== Deferrioxamine E ==

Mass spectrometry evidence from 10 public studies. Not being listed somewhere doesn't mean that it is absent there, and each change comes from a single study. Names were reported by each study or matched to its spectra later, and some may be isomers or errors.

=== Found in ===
* cultured cells (Streptomyces sp.) [3 studies]
* cultured cells (Streptomyces coelicolor) [2 studies]
* cultured cells (Amycolatopsis japonicum) [1 study]
* cultured cells (Streptomyces clavuligerus) [1 study]
* cultured cells (Streptomyces scabies) [1 study]
* ocean sediment (microbial community) [1 study]
* cultured cells (unidentified bacterium (cheese culture strain JB182)) [1 study]

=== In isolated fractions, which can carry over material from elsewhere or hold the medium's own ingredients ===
* cultured cells, culture medium (Actinobacteria bacterium) [1 study]
* cultured cells, culture medium (Streptomyces mirabilis) [1 study]
* cultured cells, culture medium (Streptomyces sp.) [1 study]